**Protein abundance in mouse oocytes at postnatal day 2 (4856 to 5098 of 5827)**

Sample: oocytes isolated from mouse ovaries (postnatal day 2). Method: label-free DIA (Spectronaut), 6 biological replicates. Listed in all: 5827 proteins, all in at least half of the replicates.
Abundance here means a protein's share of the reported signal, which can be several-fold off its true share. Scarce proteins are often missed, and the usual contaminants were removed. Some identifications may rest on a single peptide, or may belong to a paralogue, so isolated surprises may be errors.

| Rank | Symbol | Description | Amount (ppm) | Found in |
| --- | --- | --- | --- | --- |
| 4856 | Gnb4 | Guanine nucleotide-binding protein subunit beta-4 | 9.2 | 6/6 |
| 4857 | Tbl1x | F-box-like/WD repeat-containing protein TBL1X | 9.2 | 6/6 |
| 4858 | Armt1 | Damage-control phosphatase ARMT1 | 9.1 | 6/6 |
| 4859 | Dhps | Deoxyhypusine synthase | 9.1 | 6/6 |
| 4860 | Sh2b3 | SH2B adapter protein 3 | 9.1 | 6/6 |
| 4861 | Idh2 | Isocitrate dehydrogenase [NADP], mitochondrial | 9.1 | 6/6 |
| 4862 | Pter | N-acetyltaurine hydrolase | 9.1 | 4/6 |
| 4863 | Vrk2 | Serine/threonine-protein kinase VRK2 | 9.1 | 6/6 |
| 4864 | Myog | Myogenin | 9.1 | 4/6 |
| 4865 | Mindy3 | Ubiquitin carboxyl-terminal hydrolase MINDY-3 | 9.1 | 6/6 |
| 4866 | Psenen | Gamma-secretase subunit PEN-2 | 9.1 | 5/6 |
| 4867 | Ghdc | GH3 domain-containing protein | 9.1 | 6/6 |
| 4868 | Prkn | RBR-type E3 ubiquitin transferase | 9 | 6/6 |
| 4869 | Jakmip1 | Janus kinase and microtubule-interacting protein 1 | 9 | 5/6 |
| 4870 | Ccny | Cyclin-Y | 9 | 5/6 |
| 4871 | Strn3 | Striatin-3 | 9 | 6/6 |
| 4872 | Trappc2 | Trafficking protein particle complex subunit 2 | 9 | 6/6 |
| 4873 | Esyt2 | Extended synaptotagmin-2 | 9 | 6/6 |
| 4874 | Herc3 | Hect domain and RLD 3 | 8.9 | 5/6 |
| 4875 | Tiam2 | Rho guanine nucleotide exchange factor TIAM2 | 8.9 | 5/6 |
| 4876 | Rsc1a1 | Regulatory solute carrier protein family 1 member 1 | 8.9 | 6/6 |
| 4877 | Tnrc6b | Trinucleotide repeat-containing gene 6B protein | 8.9 | 6/6 |
| 4878 | Oas1h | 2',5'-oligoadenylate synthetase-like 6 | 8.9 | 4/6 |
| 4879 | Atxn3 | Ataxin-3 | 8.9 | 6/6 |
| 4880 | Yjefn3 | YjeF N-terminal domain-containing protein 3 | 8.9 | 6/6 |
| 4881 | Mfap1a/Mfap1b | Microfibrillar-associated protein 1A | 8.9 | 6/6 |
| 4882 | Cul9 | Cullin-9 | 8.9 | 6/6 |
| 4883 | Basp1 | Brain acid soluble protein 1 | 8.9 | 6/6 |
| 4884 | Dgke | Diacylglycerol kinase epsilon | 8.9 | 5/6 |
| 4885 | Ago2 | Protein argonaute-2 | 8.9 | 6/6 |
| 4886 | Cbs | Cystathionine beta-synthase | 8.8 | 6/6 |
| 4887 | Fam169a | Soluble lamin-associated protein of 75 kDa | 8.8 | 6/6 |
| 4888 | Pi4kb | Phosphatidylinositol 4-kinase beta | 8.8 | 6/6 |
| 4889 | Rad17 | Cell cycle checkpoint protein RAD17 | 8.8 | 6/6 |
| 4890 | Scpep1 | Retinoid-inducible serine carboxypeptidase | 8.8 | 6/6 |
| 4891 | Reep2 | Receptor expression-enhancing protein 2 | 8.8 | 6/6 |
| 4892 | Sec24d | Sec24-related gene family, member D (S. cerevisiae) | 8.8 | 6/6 |
| 4893 | Arfip1 | Arfaptin-1 | 8.8 | 6/6 |
| 4894 | Ccdc167 | Coiled-coil domain-containing protein 167 | 8.8 | 6/6 |
| 4895 | Pxn | Paxillin | 8.8 | 6/6 |
| 4896 | Ablim1 | Actin-binding LIM protein 1 | 8.8 | 6/6 |
| 4897 | Sh2b1 | SH2B adapter protein 1 | 8.8 | 6/6 |
| 4898 | Srr | Serine racemase | 8.8 | 6/6 |
| 4899 | Septin9 | Septin-9 | 8.8 | 4/6 |
| 4900 | mt-Co3 | Cytochrome c oxidase subunit 3 | 8.8 | 6/6 |
| 4901 | Cdk5rap2 | CDK5 regulatory subunit-associated protein 2 | 8.8 | 6/6 |
| 4902 | Sh3d19 | SH3 domain-containing protein 19 | 8.8 | 6/6 |
| 4903 | Zmat2 | Zinc finger matrin-type protein 2 | 8.8 | 6/6 |
| 4904 | B3glct | Beta-1,3-glucosyltransferase | 8.7 | 6/6 |
| 4905 | Acsf2 | Medium-chain acyl-CoA ligase ACSF2, mitochondrial | 8.7 | 6/6 |
| 4906 | Nktr | NK-tumor recognition protein | 8.7 | 4/6 |
| 4907 | Gabpb1 | GA-binding protein subunit beta-1 | 8.7 | 6/6 |
| 4908 | Bcat2 | Branched-chain-amino-acid aminotransferase, mitochondrial | 8.7 | 6/6 |
| 4909 | Rptor | Regulatory-associated protein of mTOR | 8.7 | 6/6 |
| 4910 | Cdk19/Cdk8 | Cyclin-dependent kinase 19 | 8.7 | 6/6 |
| 4911 | Arhgef12 | Rho guanine nucleotide exchange factor 12 | 8.7 | 5/6 |
| 4912 | Gnpat | Dihydroxyacetone phosphate acyltransferase | 8.7 | 6/6 |
| 4913 | Svil | Supervillin | 8.6 | 6/6 |
| 4914 | Cacul1 | CDK2-associated and cullin domain-containing protein 1 | 8.6 | 6/6 |
| 4915 | Klhl42 | Kelch-like protein 42 | 8.6 | 6/6 |
| 4916 | Zswim8 | Zinc finger SWIM domain-containing protein 8 | 8.6 | 6/6 |
| 4917 | Trim32 | E3 ubiquitin-protein ligase TRIM32 | 8.6 | 6/6 |
| 4918 | Brix1 | Ribosome biogenesis protein BRX1 homolog | 8.6 | 6/6 |
| 4919 | Mael | Protein maelstrom homolog | 8.6 | 6/6 |
| 4920 | Gdpgp1 | GDP-D-glucose phosphorylase 1 | 8.6 | 6/6 |
| 4921 | Klhl11 | Kelch-like protein 11 | 8.5 | 6/6 |
| 4922 | Vps37a | Vacuolar protein sorting-associated protein 37A | 8.5 | 6/6 |
| 4923 | Cradd | Death domain-containing protein CRADD | 8.5 | 3/6 |
| 4924 | Prpf18 | Pre-mRNA-splicing factor 18 | 8.5 | 6/6 |
| 4925 | Fsd1l | FSD1-like protein | 8.5 | 6/6 |
| 4926 | Gpx3 | Glutathione peroxidase 3 | 8.5 | 5/6 |
| 4927 | Wdr75 | WD repeat-containing protein 75 | 8.5 | 6/6 |
| 4928 | Stk17b | Serine/threonine-protein kinase 17B | 8.5 | 5/6 |
| 4929 | Castor2 | Cytosolic arginine sensor for mTORC1 subunit 2 | 8.5 | 6/6 |
| 4930 | Zfp57 | Zinc finger protein 57 | 8.5 | 6/6 |
| 4931 | Isca2 | Iron-sulfur cluster assembly 2 homolog, mitochondrial | 8.5 | 6/6 |
| 4932 | Fancd2 | Fanconi anemia group D2 protein homolog | 8.4 | 6/6 |
| 4933 | Ung | Uracil-DNA glycosylase | 8.4 | 6/6 |
| 4934 | Ssh1 | Protein phosphatase Slingshot homolog 1 | 8.4 | 6/6 |
| 4935 | Sdf2l1 | Stromal cell-derived factor 2-like protein 1 | 8.4 | 6/6 |
| 4936 | Itfg1 | T-cell immunomodulatory protein | 8.4 | 6/6 |
| 4937 | 5031439G07Rik | RIKEN cDNA 5031439G07 gene | 8.4 | 5/6 |
| 4938 | Mib1 | E3 ubiquitin-protein ligase MIB1 | 8.4 | 6/6 |
| 4939 | Lrrc8a | Volume-regulated anion channel subunit LRRC8A | 8.4 | 3/6 |
| 4940 | Lzts2 | Leucine zipper putative tumor suppressor 2 | 8.4 | 6/6 |
| 4941 | Ncoa1 | Nuclear receptor coactivator 1 | 8.4 | 6/6 |
| 4942 | Klc3 | Kinesin light chain 3 | 8.4 | 5/6 |
| 4943 | Rsf1 | Remodeling and spacing factor 1 | 8.3 | 6/6 |
| 4944 | Dnajc17 | DnaJ homolog subfamily C member 17 | 8.3 | 6/6 |
| 4945 | Rnf126 | E3 ubiquitin-protein ligase RNF126 | 8.3 | 6/6 |
| 4946 | Custos | Protein CUSTOS | 8.3 | 6/6 |
| 4947 | Mettl8 | tRNA N(3)-methylcytidine methyltransferase | 8.3 | 6/6 |
| 4948 | Ift122 | Intraflagellar transport protein 122 homolog | 8.3 | 6/6 |
| 4949 | Gpt2 | Alanine aminotransferase 2 | 8.3 | 6/6 |
| 4950 | Pole | DNA polymerase epsilon catalytic subunit A | 8.3 | 6/6 |
| 4951 | Prpf40b | Pre-mRNA-processing factor 40 homolog B | 8.3 | 5/6 |
| 4952 | Abhd6 | Monoacylglycerol lipase ABHD6 | 8.3 | 6/6 |
| 4953 | Syngr3 | Synaptogyrin-3 | 8.3 | 4/6 |
| 4954 | Hsd17b7 | 3-keto-steroid reductase/17-beta-hydroxysteroid dehydrogenase 7 | 8.3 | 6/6 |
| 4955 | Dclk2 | Serine/threonine-protein kinase DCLK2 | 8.3 | 5/6 |
| 4956 | Slain2 | SLAIN motif-containing protein 2 | 8.3 | 6/6 |
| 4957 | Ankrd28 | Serine/threonine-protein phosphatase 6 regulatory ankyrin repeat subunit A | 8.2 | 4/6 |
| 4958 | Cyb5b | Cytochrome b5 type B | 8.2 | 6/6 |
| 4959 | Nudt18 | 8-oxo-dGDP phosphatase NUDT18 | 8.2 | 6/6 |
| 4960 | Serpinh1 | Serpin H1 | 8.2 | 6/6 |
| 4961 | Tyw3 | tRNA wybutosine-synthesizing protein 3 homolog | 8.2 | 5/6 |
| 4962 | Hexd | Hexosaminidase D | 8.2 | 5/6 |
| 4963 | Xlr3c/Xlr3b | X-linked lymphocyte-regulated protein 3C | 8.2 | 6/6 |
| 4964 | Jmjd6 | Bifunctional arginine demethylase and lysyl-hydroxylase JMJD6 | 8.2 | 6/6 |
| 4965 | Fmnl2 | Formin-like protein 2 | 8.2 | 5/6 |
| 4966 | Sorl1 | Sortilin-related receptor | 8.1 | 6/6 |
| 4967 | Slc25a13 | Electrogenic aspartate/glutamate antiporter SLC25A13, mitochondrial | 8.1 | 6/6 |
| 4968 | Srfbp1 | Serum response factor-binding protein 1 | 8.1 | 6/6 |
| 4969 | Mak16 | Protein MAK16 homolog | 8.1 | 6/6 |
| 4970 | Chp1 | Calcineurin B homologous protein 1 | 8.1 | 5/6 |
| 4971 | Rapgef6 | Rap guanine nucleotide exchange factor (GEF) 6 | 8.1 | 5/6 |
| 4972 | Coq5 | 2-methoxy-6-polyprenyl-1,4-benzoquinol methylase, mitochondrial | 8.1 | 6/6 |
| 4973 | Arhgap35 | Rho GTPase-activating protein 35 | 8.1 | 5/6 |
| 4974 | Cd55 | Complement decay-accelerating factor, GPI-anchored | 8.1 | 5/6 |
| 4975 | Tmem87b | Transmembrane protein 87B | 8.1 | 6/6 |
| 4976 | Tmem263 | Transmembrane protein 263 | 8.1 | 6/6 |
| 4977 | Tasor | Protein TASOR | 8 | 6/6 |
| 4978 | Rpp38 | Ribonuclease P protein subunit p38 | 8 | 6/6 |
| 4979 | Fbxl15 | F-box/LRR-repeat protein 15 | 8 | 6/6 |
| 4980 | Cers5 | Ceramide synthase 5 | 8 | 4/6 |
| 4981 | Rap1gap | Rap1 GTPase-activating protein 1 | 8 | 5/6 |
| 4982 | Mapk14 | Mitogen-activated protein kinase 14 | 8 | 4/6 |
| 4983 | Paip2 | Polyadenylate-binding protein-interacting protein 2 | 8 | 5/6 |
| 4984 | Phospho2 | Pyridoxal phosphate phosphatase PHOSPHO2 | 8 | 6/6 |
| 4985 | Sytl4 | Synaptotagmin-like protein 4 | 8 | 6/6 |
| 4986 | Tet2 | Methylcytosine dioxygenase TET2 | 8 | 3/6 |
| 4987 | Mapre2 | Microtubule-associated protein RP/EB family member 2 | 8 | 6/6 |
| 4988 | Ndufaf2 | NADH dehydrogenase [ubiquinone] 1 alpha subcomplex assembly factor 2 | 8 | 6/6 |
| 4989 | Rbck1 | RanBP-type and C3HC4-type zinc finger-containing protein 1 | 8 | 5/6 |
| 4990 | Itch | E3 ubiquitin-protein ligase Itchy | 8 | 6/6 |
| 4991 | Commd5 | COMM domain-containing protein 5 | 8 | 6/6 |
| 4992 | Evi5 | Ecotropic viral integration site 5 protein | 7.9 | 6/6 |
| 4993 | Gxylt1 | Glucoside xylosyltransferase 1 | 7.9 | 6/6 |
| 4994 | Borcs5 | BLOC-1-related complex subunit 5 | 7.9 | 5/6 |
| 4995 | Dync2h1 | Cytoplasmic dynein 2 heavy chain 1 | 7.9 | 6/6 |
| 4996 | Pdzd11 | PDZ domain-containing protein 11 | 7.9 | 6/6 |
| 4997 | Pik3cd | Phosphatidylinositol-4,5-bisphosphate 3-kinase | 7.9 | 6/6 |
| 4998 | Vps13c | Intermembrane lipid transfer protein VPS13C | 7.9 | 6/6 |
| 4999 | Kctd5 | BTB/POZ domain-containing protein KCTD5 | 7.9 | 4/6 |
| 5000 | Abhd16a | Phosphatidylserine lipase ABHD16A | 7.9 | 6/6 |
| 5001 | Lin7c | Protein lin-7 homolog C | 7.9 | 6/6 |
| 5002 | Mat1a | S-adenosylmethionine synthase isoform type-1 | 7.9 | 6/6 |
| 5003 | Sde2 | Splicing regulator SDE2 | 7.9 | 5/6 |
| 5004 | Ccnd3 | G1/S-specific cyclin-D3 | 7.8 | 6/6 |
| 5005 | Pex19 | Peroxisomal biogenesis factor 19 | 7.8 | 6/6 |
| 5006 | Pop1 | Processing of 1, ribonuclease P/MRP family, (S. cerevisiae) | 7.8 | 6/6 |
| 5007 | Znf346 | Zinc finger protein 346 | 7.8 | 6/6 |
| 5008 | Dnajc1 | DnaJ homolog subfamily C member 1 | 7.8 | 6/6 |
| 5009 | Hspb1 | Heat shock protein beta-1 | 7.8 | 3/6 |
| 5010 | Ftdc1 | Ferritin | 7.8 | 4/6 |
| 5011 | Rbbp6 | E3 ubiquitin-protein ligase RBBP6 | 7.8 | 6/6 |
| 5012 | Abcb10 | ATP-binding cassette sub-family B member 10, mitochondrial | 7.8 | 6/6 |
| 5013 | Twf2 | Twinfilin-2 | 7.8 | 6/6 |
| 5014 | Rab32 | Ras-related protein Rab-32 | 7.7 | 5/6 |
| 5015 | Eya1 | Eyes absent homolog | 7.7 | 5/6 |
| 5016 | Trim27 | Zinc finger protein RFP | 7.7 | 6/6 |
| 5017 | Agfg2 | Arf-GAP domain and FG repeat-containing protein 2 | 7.7 | 6/6 |
| 5018 | Dzip1 | Cilium assembly protein DZIP1 | 7.7 | 6/6 |
| 5019 | Golm1 | Golgi membrane protein 1 | 7.7 | 6/6 |
| 5020 | Lpin1 | Phosphatidate phosphatase | 7.7 | 6/6 |
| 5021 | Slc30a3 | Probable proton-coupled zinc antiporter SLC30A3 | 7.7 | 6/6 |
| 5022 | Dusp7 | Dual specificity protein phosphatase 7 | 7.7 | 6/6 |
| 5023 | Xrn1 | 5'-3' exoribonuclease 1 | 7.7 | 6/6 |
| 5024 | Tram1 | Translocating chain-associated membrane protein 1 | 7.6 | 6/6 |
| 5025 | Polb | DNA polymerase beta | 7.6 | 6/6 |
| 5026 | Ift70b | Intraflagellar transport protein 70B | 7.6 | 6/6 |
| 5027 | Limd2 | LIM domain-containing protein 2 | 7.6 | 6/6 |
| 5028 | Crnkl1 | Crooked neck-like protein 1 | 7.6 | 6/6 |
| 5029 | Farp2 | FERM, ARHGEF and pleckstrin domain-containing protein 2 | 7.6 | 6/6 |
| 5030 | Septin10 | Septin-10 | 7.5 | 6/6 |
| 5031 | Lhfpl2 | LHFPL tetraspan subfamily member 2 protein | 7.5 | 5/6 |
| 5032 | Nudcd1 | NudC domain-containing protein 1 | 7.5 | 5/6 |
| 5033 | Smarcd1 | SWI/SNF-related matrix-associated actin-dependent regulator of chromatin subfamily D member 1 | 7.5 | 6/6 |
| 5034 | Cdc23 | Cell division cycle protein 23 homolog | 7.5 | 6/6 |
| 5035 | Dcun1d5 | DCN1-like protein 5 | 7.5 | 6/6 |
| 5036 | Lnpep | Leucyl-cystinyl aminopeptidase | 7.5 | 6/6 |
| 5037 | Agpat2 | 1-acyl-sn-glycerol-3-phosphate acyltransferase beta | 7.5 | 5/6 |
| 5038 | Gemin8 | Gem-associated protein 8 | 7.5 | 6/6 |
| 5039 | Phaf1 | Phagosome assembly factor 1 | 7.5 | 6/6 |
| 5040 | Fbxw27 | F-box and WD-40 domain protein 27 | 7.5 | 6/6 |
| 5041 | Gatc | Glutamyl-tRNA(Gln) amidotransferase subunit C, mitochondrial | 7.4 | 5/6 |
| 5042 | Ap1ar | AP1AR | 7.4 | 6/6 |
| 5043 | Zyg11b | Protein zyg-11 homolog B | 7.4 | 6/6 |
| 5044 | Gnaq | Guanine nucleotide-binding protein G(q) subunit alpha | 7.4 | 6/6 |
| 5045 | Exoc6b | Exocyst complex component 6B | 7.4 | 5/6 |
| 5046 | Adissp | Adipose-secreted signaling protein | 7.4 | 6/6 |
| 5047 | Camsap1 | Calmodulin-regulated spectrin-associated protein 1 | 7.4 | 6/6 |
| 5048 | Xrcc4 | DNA repair protein XRCC4 | 7.4 | 6/6 |
| 5049 | Zfyve19 | Abscission/NoCut checkpoint regulator | 7.3 | 5/6 |
| 5050 | Rai14 | Ankycorbin | 7.3 | 6/6 |
| 5051 | Brme1 | Break repair meiotic recombinase recruitment factor 1 | 7.3 | 6/6 |
| 5052 | Tox4 | TOX high mobility group box family member 4 | 7.3 | 6/6 |
| 5053 | Sectm1a | Secreted and transmembrane protein 1A | 7.3 | 5/6 |
| 5054 | Csnk1g3 | Casein kinase I isoform gamma-3 | 7.3 | 6/6 |
| 5055 | Dner | Delta and Notch-like epidermal growth factor-related receptor | 7.3 | 4/6 |
| 5056 | Ercc3 | General transcription and DNA repair factor IIH helicase/translocase subunit XPB | 7.3 | 6/6 |
| 5057 | Echdc1 | Ethylmalonyl-CoA decarboxylase | 7.3 | 6/6 |
| 5058 | Klhl8 | Kelch-like protein 8 | 7.3 | 6/6 |
| 5059 | Txndc15 | Thioredoxin domain-containing protein 15 | 7.3 | 5/6 |
| 5060 | Fabp5 | Fatty acid-binding protein 5 | 7.3 | 6/6 |
| 5061 | Fhip1b | FHF complex subunit HOOK-interacting protein 1B | 7.3 | 6/6 |
| 5062 | Bdh1 | D-beta-hydroxybutyrate dehydrogenase, mitochondrial | 7.3 | 5/6 |
| 5063 | Tbc1d7 | TBC1 domain family member 7 | 7.3 | 6/6 |
| 5064 | Taf6 | Transcription initiation factor TFIID subunit 6 | 7.3 | 6/6 |
| 5065 | Cep112 | Centrosomal protein of 112 kDa | 7.2 | 6/6 |
| 5066 | Ptpra | Receptor-type tyrosine-protein phosphatase alpha | 7.2 | 6/6 |
| 5067 | Pot1b | Protection of telomeres protein 1 | 7.2 | 6/6 |
| 5068 | Pus7l | Pseudouridylate synthase PUS7L | 7.2 | 5/6 |
| 5069 | Ern1 | Serine/threonine-protein kinase/endoribonuclease IRE1 | 7.2 | 6/6 |
| 5070 | Svbp | Small vasohibin-binding protein | 7.2 | 5/6 |
| 5071 | Pias4 | E3 SUMO-protein ligase PIAS4 | 7.2 | 6/6 |
| 5072 | Btbd8 | BTB/POZ domain-containing protein 8 | 7.2 | 3/6 |
| 5073 | Vamp8 | Vesicle-associated membrane protein 8 | 7.1 | 3/6 |
| 5074 | Cep170 | Centrosomal protein of 170 kDa | 7.1 | 5/6 |
| 5075 | Spg11 | Spatacsin | 7.1 | 6/6 |
| 5076 | Xab2 | Pre-mRNA-splicing factor SYF1 | 7.1 | 6/6 |
| 5077 | Tacc1 | Transforming acidic coiled-coil-containing protein 1 | 7.1 | 4/6 |
| 5078 | Atf7 | Cyclic AMP-dependent transcription factor ATF-7 | 7.1 | 6/6 |
| 5079 | Cep43 | Centrosomal protein 43 | 7.1 | 6/6 |
| 5080 | Pias2 | E3 SUMO-protein ligase PIAS2 | 7.1 | 4/6 |
| 5081 | Ippk | Inositol-pentakisphosphate 2-kinase | 7.1 | 3/6 |
| 5082 | Senp6 | Sentrin-specific protease 6 | 7.1 | 6/6 |
| 5083 | Helz | Probable helicase with zinc finger domain | 7.1 | 5/6 |
| 5084 | Myrip | Rab effector MyRIP | 7.1 | 4/6 |
| 5085 | Elp5 | Elongator complex protein 5 | 7.1 | 6/6 |
| 5086 | Nudt15 | Nucleotide triphosphate diphosphatase NUDT15 | 7 | 5/6 |
| 5087 | Sspo | SCO-spondin | 7 | 5/6 |
| 5088 | Brwd1 | Bromodomain and WD repeat-containing protein 1 | 7 | 6/6 |
| 5089 | Bet1l | BET1-like protein | 7 | 6/6 |
| 5090 | Manbal | Protein MANBAL | 7 | 6/6 |
| 5091 | Rcn1 | Reticulocalbin-1 | 7 | 6/6 |
| 5092 | Sumf1 | Formylglycine-generating enzyme | 6.9 | 6/6 |
| 5093 | Znfx1 | NFX1-type zinc finger-containing protein 1 | 6.9 | 6/6 |
| 5094 | Drosha | Ribonuclease 3 | 6.9 | 4/6 |
| 5095 | Ptk7 | Inactive tyrosine-protein kinase 7 | 6.9 | 6/6 |
| 5096 | Ifit1bl2 | Interferon-induced protein with tetratricopeptide repeats 1B-like 2 | 6.9 | 6/6 |
| 5097 | Ntaq1 | Protein N-terminal glutamine amidohydrolase | 6.9 | 4/6 |
| 5098 | Irf2bp2 | Interferon regulatory factor 2-binding protein 2 | 6.9 | 6/6 |